# XP_005654813.1 glucosidase 2 subunit beta isoform X1 in Sus scrofa

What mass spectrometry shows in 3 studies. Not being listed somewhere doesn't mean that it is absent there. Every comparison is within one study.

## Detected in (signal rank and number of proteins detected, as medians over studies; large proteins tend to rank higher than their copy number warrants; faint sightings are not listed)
• muscle satellite cells: no. 560 of 2700 (1 study)
• heart: no. 960 of 1700 (1 study)
• skeletal muscle: no. 1000 of 1800 (2 studies, 980 to 1100)
• skeletal muscle (thigh): no. 1200 of 1700 (1 study)

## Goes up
• skeletal muscle of domestic pigs; DMD exon 52 deletion vs wild type, younger than 1 week: 2.2x (n=4)